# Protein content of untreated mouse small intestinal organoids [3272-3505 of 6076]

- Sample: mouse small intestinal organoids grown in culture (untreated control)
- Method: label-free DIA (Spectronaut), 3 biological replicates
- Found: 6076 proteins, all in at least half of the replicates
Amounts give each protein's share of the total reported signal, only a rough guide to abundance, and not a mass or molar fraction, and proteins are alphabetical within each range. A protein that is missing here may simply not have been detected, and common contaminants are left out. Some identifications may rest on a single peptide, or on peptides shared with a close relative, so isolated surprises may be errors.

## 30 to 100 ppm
Aars2 (Alanine--tRNA ligase, mitochondrial) [Q14CH7]; Abhd13 (Protein ABHD13) [Q80UX8]; Abraxas2 (BRISC complex subunit Abraxas 2) [Q3TCJ1]; Acbd3 (Golgi resident protein GCP60) [Q8BMP6]; Acp2 (Lysosomal acid phosphatase) [P24638]; Acsm3 (Acyl-coenzyme A synthetase ACSM3, mitochondrial) [Q3UNX5]; Actr10 (Actin-related protein 10) [Q9QZB7]; Adipor2 (Adiponectin receptor protein 2) [Q8BQS5]; Ado (2-aminoethanethiol dioxygenase) [Q6PDY2]; Akr1c18 (Aldo-keto reductase family 1 member C18) [Q8K023]; Amdhd2 (N-acetylglucosamine-6-phosphate deacetylase) [Q8JZV7]; Ankrd17 (Ankyrin repeat domain-containing protein 17) [Q99NH0]; Ap1m1 (AP-1 complex subunit mu-1) [P35585]; Ap3d1 (AP-3 complex subunit delta-1) [O54774]; Aspscr1 (Tether containing UBX domain for GLUT4) [Q8VBT9]; Atp2b4 (Plasma membrane calcium-transporting ATPase 4) [Q6Q477]; Atp6v1d (V-type proton ATPase subunit D) [P57746]; Atrx (Transcriptional regulator ATRX) [Q61687]; Bag1 (BAG family molecular chaperone regulator 1) [Q60739]; Bud31 (Protein BUD31 homolog) [Q6PGH1]; Camsap3 (Calmodulin-regulated spectrin-associated protein 3) [Q80VC9]; Ccdc22 (Coiled-coil domain-containing protein 22) [Q9JIG7]; Cdk6 (Cyclin-dependent kinase 6) [Q64261].
Cdx1 (Homeobox protein CDX-1) [P18111]; Cfap20 (Cilia- and flagella-associated protein 20) [Q8BTU1]; Chaf1b (Chromatin assembly factor 1 subunit B) [Q9D0N7]; Chchd1 (Small ribosomal subunit protein mS37) [Q9CQA6]; Chpt1 (Cholinephosphotransferase 1) [Q8C025]; Ciao1 (Probable cytosolic iron-sulfur protein assembly protein CIAO1) [Q99KN2]; Ciao2a (Cytosolic iron-sulfur assembly component 2A) [Q9DCL2]; Cib1 (Calcium and integrin-binding protein 1) [Q9Z0F4]; Clip2 (CAP-Gly domain-containing linker protein 2) [Q9Z0H8]; Clp1 (Polyribonucleotide 5'-hydroxyl-kinase Clp1) [Q99LI9]; Cmtm6 (CKLF-like MARVEL transmembrane domain-containing protein 6) [Q9CZ69]; Coa6 (Cytochrome c oxidase assembly factor 6 homolog) [Q8BGD8]; Cog1 (Conserved oligomeric Golgi complex subunit 1) [Q9Z160]; Col15a1 (Collagen alpha-1(XV) chain) [O35206]; Commd6 (COMM domain-containing protein 6) [Q3V4B5]; Cox15 (Heme A synthase COX15) [Q8BJ03]; Cox20 (Cytochrome c oxidase assembly protein COX20, mitochondrial) [Q9D7J4]; Cox7a2l (Cytochrome c oxidase subunit 7A2-like, mitochondrial) [Q61387]; Cpped1 (Serine/threonine-protein phosphatase CPPED1) [Q8BFS6]; Ctsh (Pro-cathepsin H) [P49935]; Cutc (Copper homeostasis protein cutC homolog) [Q9D8X1]; Cwc15 (Spliceosome-associated protein CWC15 homolog) [Q9JHS9]; Cwc27 (Spliceosome-associated protein CWC27 homolog) [Q3TKY6].
Cyb5r1 (NADH-cytochrome b5 reductase 1) [Q9DB73]; Ddx20 (Probable ATP-dependent RNA helicase DDX20) [Q9JJY4]; Dedd2 (DNA-binding death effector domain-containing protein 2) [Q8QZV0]; Desi2 (Deubiquitinase DESI2) [Q9D291]; Dguok (Deoxyguanosine kinase, mitochondrial) [Q9QX60]; Dido1 (Death-inducer obliterator 1) [Q8C9B9]; Dpysl5 (Dihydropyrimidinase-related protein 5) [Q9EQF6]; Drosha (Ribonuclease 3) [Q5HZJ0]; Efnb1 (Ephrin-B1) [P52795]; Eif1 (Eukaryotic translation initiation factor 1) [P48024]; Eif4e2 (Eukaryotic translation initiation factor 4E type 2) [Q8BMB3]; Elapor1 (Endosome/lysosome-associated apoptosis and autophagy regulator 1) [A2AFS3]; Elmod2 (ELMO domain-containing protein 2) [Q8BGF6]; Endod1 (Endonuclease domain-containing 1 protein) [Q8C522]; Epb41l5 (Band 4.1-like protein 5) [Q8BGS1]; Eral1 (GTPase Era, mitochondrial) [Q9CZU4]; Esyt2 (Extended synaptotagmin-2) [Q3TZZ7]; Exosc5 (Exosome complex component RRP46) [Q9CRA8]; Fahd2a (Oxaloacetate tautomerase Fahd2a, mitochondrial) [Q3TC72]; Fastkd2 (FAST kinase domain-containing protein 2, mitochondrial) [Q922E6]; Fkbp11 (Peptidyl-prolyl cis-trans isomerase FKBP11) [Q9D1M7]; Fkbp5 (Peptidyl-prolyl cis-trans isomerase FKBP5) [Q64378]; Fndc3a (Fibronectin type-III domain-containing protein 3A) [Q8BX90].
Fyttd1 (UAP56-interacting factor) [Q91Z49]; Gamt (Guanidinoacetate N-methyltransferase) [O35969]; Gata4 (Transcription factor GATA-4) [Q08369]; Gata6 (Transcription factor GATA-6) [Q61169]; Golga2 (Golgin subfamily A member 2) [Q921M4]; Gpat3 (Glycerol-3-phosphate acyltransferase 3) [Q8C0N2]; Gpatch11 (G patch domain-containing protein 11) [Q3UFS4]; Gtpbp10 (GTP-binding protein 10) [Q8K013]; Hat1 (Histone acetyltransferase type B catalytic subunit) [Q8BY71]; Hdac1 (Histone deacetylase 1) [O09106]; Hdgfl2 (Hepatoma-derived growth factor-related protein 2) [Q3UMU9]; Hgs (Hepatocyte growth factor-regulated tyrosine kinase substrate) [Q99LI8]; Hspa1b/Hspa1a (Heat shock 70 kDa protein 1B) [P17879]; Htatsf1 (17S U2 SnRNP complex component HTATSF1) [Q8BGC0]; Ifitm3 (Interferon-induced transmembrane protein 3) [Q9CQW9]; Ints9 (Integrator complex subunit 9) [Q8K114]; Iqsec1 (IQ motif and SEC7 domain-containing protein 1) [Q8R0S2]; Irf6 (Interferon regulatory factor 6) [P97431]; Irgq (Immunity-related GTPase family Q protein) [Q8VIM9]; Isy1 (Pre-mRNA-splicing factor ISY1 homolog) [Q69ZQ2]; Itpk1 (Inositol-tetrakisphosphate 1-kinase) [Q8BYN3]; Kcnq1 (Potassium voltage-gated channel subfamily KQT member 1) [P97414]; Kif4 (Chromosome-associated kinesin KIF4) [P33174].
Klf5 (Krueppel-like factor 5) [Q9Z0Z7]; Ldah (Lipid droplet-associated hydrolase) [Q8BVA5]; Lipa (Lysosomal acid lipase/cholesteryl ester hydrolase) [Q9Z0M5]; Lnpk (Endoplasmic reticulum junction formation protein lunapark) [Q7TQ95]; Lrch1 (Leucine-rich repeat and calponin homology domain-containing protein 1) [P62046]; Man1a1 (Mannosyl-oligosaccharide 1,2-alpha-mannosidase IA) [P45700]; Map1s (Microtubule-associated protein 1S) [Q8C052]; Mcee (Methylmalonyl-CoA epimerase, mitochondrial) [Q9D1I5]; Mcfd2 (Multiple coagulation factor deficiency protein 2 homolog) [Q8K5B2]; Mcmbp (Mini-chromosome maintenance complex-binding protein) [Q8R3C0]; Med30 (Mediator of RNA polymerase II transcription subunit 30) [Q9CQI9]; Med31 (Mediator of RNA polymerase II transcription subunit 31) [Q9CXU1]; Mfn1 (Mitofusin-1) [Q811U4]; Mia3 (Transport and Golgi organization protein 1 homolog) [Q8BI84]; Micos10 (MICOS complex subunit Mic10) [Q7TNS2]; Mmab (Corrinoid adenosyltransferase MMAB) [Q9D273]; Mrpl48 (Large ribosomal subunit protein mL48) [Q8JZS9]; Mrps11 (Small ribosomal subunit protein uS11m) [Q9DCA2]; mt-Nd2 (NADH-ubiquinone oxidoreductase chain 2) [P03893]; Mtfr1l (Mitochondrial fission regulator 1-like) [Q9CWE0]; Myo1e (Unconventional myosin-Ie) [E9Q634]; Naa25 (N-alpha-acetyltransferase 25, NatB auxiliary subunit) [Q8BWZ3]; Naa35 (N-alpha-acetyltransferase 35, NatC auxiliary subunit) [Q6PHQ8].
Naf1 (H/ACA ribonucleoprotein complex non-core subunit NAF1) [Q3UMQ8]; Nanp (N-acylneuraminate-9-phosphatase) [Q9CPT3]; Ndufaf1 (Complex I intermediate-associated protein 30, mitochondrial) [Q9CWX2]; Neu1 (Sialidase-1) [O35657]; Nle1 (Notchless protein homolog 1) [Q8VEJ4]; Npepl1 (Probable aminopeptidase NPEPL1) [Q6NSR8]; Nras (GTPase NRas) [P08556]; Nrm (Nurim) [Q8VC65]; Nudt16l1 (Tudor-interacting repair regulator protein) [Q8VHN8]; Osbpl9 (Oxysterol-binding protein-related protein 9) [A2A8Z1]; Parg (Poly(ADP-ribose) glycohydrolase) [O88622]; Pc (Pyruvate carboxylase, mitochondrial) [Q05920]; Pdcl (Phosducin-like protein) [Q9DBX2]; Pex5 (Peroxisomal targeting signal 1 receptor) [O09012]; Pex6 (Peroxisomal ATPase PEX6) [Q99LC9]; Pfkfb2 (6-phosphofructo-2-kinase/fructose-2,6-bisphosphatase 2) [P70265]; Phyh (Phytanoyl-CoA dioxygenase, peroxisomal) [O35386]; Pir (Pirin) [Q9D711]; Pitpnb (Phosphatidylinositol transfer protein beta isoform) [P53811]; Pkn2 (Serine/threonine-protein kinase N2) [Q8BWW9]; Pnkd (Probable thioesterase PNKD) [Q69ZP3]; Pnkp (Bifunctional polynucleotide phosphatase/kinase) [Q9JLV6]; Pnpla6 (Patatin-like phospholipase domain-containing protein 6) [Q3TRM4].
Pof1b (Protein POF1B) [Q8K4L4]; Polb (DNA polymerase beta) [Q8K409]; Pomp (Proteasome maturation protein) [Q9CQT5]; Ppil3 (Peptidyl-prolyl cis-trans isomerase-like 3) [Q9D6L8]; Ppwd1 (Peptidylprolyl isomerase domain and WD repeat-containing protein 1) [Q8CEC6]; Prkaca (cAMP-dependent protein kinase catalytic subunit alpha) [P05132]; Prkca (Protein kinase C alpha type) [P20444]; Prkcb (Protein kinase C beta type) [P68404]; Prkci (Protein kinase C iota type) [Q62074]; Prorp (Mitochondrial ribonuclease P catalytic subunit) [Q8JZY4]; Psmg3 (Proteasome assembly chaperone 3) [Q9CZH3]; Pxn (Paxillin) [Q8VI36]; Q9D7E4 (UPF0449 protein C19orf25 homolog); Rab4a (Ras-related protein Rab-4A) [P56371]; Rad50 (DNA repair protein RAD50) [P70388]; Rala (Ras-related protein Ral-A) [P63321]; Rap2c (Ras-related protein Rap-2c) [Q8BU31]; Rbm22 (Pre-mRNA-splicing factor RBM22) [Q8BHS3]; Rbmx (RNA-binding motif protein, X chromosome) [Q9WV02]; Rere (Arginine-glutamic acid dipeptide repeats protein) [Q80TZ9]; Rexo2 (Oligoribonuclease, mitochondrial) [Q9D8S4]; Rfc1 (Replication factor C subunit 1) [P35601]; Rflnb (Refilin-B) [Q5SVD0].
Ric8a (Chaperone Ric-8A) [Q3TIR3]; Riox2 (Ribosomal oxygenase 2) [Q8CD15]; Rnaseh2b (Ribonuclease H2 subunit B) [Q80ZV0]; Rnaseh2c (Ribonuclease H2 subunit C) [Q9CQ18]; Rnf114 (E3 ubiquitin-protein ligase RNF114) [Q9ET26]; Rock2 (Rho-associated protein kinase 2) [P70336]; Rpap3 (RNA polymerase II-associated protein 3) [Q9D706]; Rpe (Ribulose-phosphate 3-epimerase) [Q8VEE0]; Rpp40 (Ribonuclease P protein subunit p40) [Q8R1F9]; Rprd2 (Regulation of nuclear pre-mRNA domain-containing protein 2) [Q6NXI6]; Rpusd4 (Pseudouridylate synthase RPUSD4, mitochondrial) [Q9CWX4]; Rwdd4 (RWD domain-containing protein 4) [Q9CPR1]; Saal1 (Protein SAAL1) [Q9D2C2]; Sap130 (Histone deacetylase complex subunit SAP130) [Q8BIH0]; Scamp3 (Secretory carrier-associated membrane protein 3) [O35609]; Sco2 (Protein SCO2 homolog, mitochondrial) [Q8VCL2]; Sec11c (Signal peptidase complex catalytic subunit SEC11C) [Q9D8V7]; Seh1l (Nucleoporin SEH1) [Q8R2U0]; Senp3 (Sentrin-specific protease 3) [Q9EP97]; Serinc3 (Serine incorporator 3) [Q9QZI9]; Shpk (Sedoheptulokinase) [Q9D5J6]; Skt (Sickle tail protein) [A2AQ25]; Slc12a7 (Solute carrier family 12 member 7) [Q9WVL3].
Slc25a22 (Mitochondrial glutamate carrier 1) [Q9D6M3]; Slc25a25 (Mitochondrial adenyl nucleotide antiporter SLC25A25) [A2ASZ8]; Slc30a1 (Proton-coupled zinc antiporter SLC30A1) [Q60738]; Slc38a1 (Sodium-coupled neutral amino acid symporter 1) [Q8K2P7]; Slc4a10 (Sodium-driven chloride bicarbonate exchanger) [Q5DTL9]; Smyd5 (Protein-lysine N-trimethyltransferase SMYD5) [Q3TYX3]; Snf8 (Vacuolar-sorting protein SNF8) [Q9CZ28]; Snx24 (Sorting nexin-24) [Q9CRB0]; Spink4 (Serine protease inhibitor Kazal-type 4) [O35679]; Spint2 (Kunitz-type protease inhibitor 2) [Q9WU03]; Ssna1 (Microtubule nucleation factor SSNA1) [Q9JJ94]; St6galnac2 (Alpha-N-acetylgalactosaminide alpha-2,6-sialyltransferase 2) [P70277]; Stam (Signal transducing adapter molecule 1) [P70297]; Strn (Striatin) [O55106]; Sult2b1 (Sulfotransferase 2B1) [O35400]; Suz12 (Polycomb protein Suz12) [Q80U70]; Syvn1 (E3 ubiquitin-protein ligase synoviolin) [Q9DBY1]; Tex10 (Testis-expressed protein 10) [Q3URQ0]; Thtpa (Thiamine-triphosphatase) [Q8JZL3]; Timm17a (Mitochondrial import inner membrane translocase subunit Tim17-A) [Q9Z0V8]; Timmdc1 (Complex I assembly factor TIMMDC1, mitochondrial) [Q8BUY5]; Tmem115 (Transmembrane protein 115) [Q9WUH1]; Tmem256 (Transmembrane protein 256) [Q5F285].
Tmem87a (Transmembrane protein 87A) [Q8BXN9]; Tmprss2 (Transmembrane protease serine 2) [Q9JIQ8]; Tns3 (Tensin-3) [Q5SSZ5]; Tollip (Toll-interacting protein) [Q9QZ06]; Tprkb (EKC/KEOPS complex subunit Tprkb) [Q8QZZ7]; Trmt1 (tRNA (guanine(26)-N(2))-dimethyltransferase) [Q3TX08]; Tstd3 (Thiosulfate sulfurtransferase/rhodanese-like domain-containing protein 3) [Q9D0B5]; Ttc4 (Tetratricopeptide repeat protein 4) [Q8R3H9]; Ttc9c (Tetratricopeptide repeat protein 9C) [Q810A3]; Tubb2a (Tubulin beta-2A chain) [Q7TMM9]; Ubap2 (Ubiquitin-associated protein 2) [Q91VX2]; Ubl4a (Ubiquitin-like protein 4A) [P21126]; Ubqln4 (Ubiquilin-4) [Q99NB8]; Ubxn7 (UBX domain-containing protein 7) [Q6P5G6]; Uckl1 (Uridine-cytidine kinase-like 1) [Q91YL3]; Ufl1 (E3 UFM1-protein ligase 1) [Q8CCJ3]; Unc13c (Protein unc-13 homolog C) [Q8K0T7]; Usf1/Usf2 (Upstream stimulatory factor 1) [Q61069]; Vps45 (Vacuolar protein sorting-associated protein 45) [P97390]; Vps52 (Vacuolar protein sorting-associated protein 52 homolog) [Q8C754]; Vwa5a (von Willebrand factor A domain-containing protein 5A) [Q99KC8]; Wasl (Actin nucleation-promoting factor WASL) [Q91YD9]; Wdhd1 (WD repeat and HMG-box DNA-binding protein 1) [P59328].
Wtap (Pre-mRNA-splicing regulator WTAP) [Q9ER69]; Znf146 (Zinc finger protein OZF) [Q8BQN6]; Zpr1 (Zinc finger protein ZPR1) [Q62384]; Zw10 (Centromere/kinetochore protein zw10 homolog) [O54692].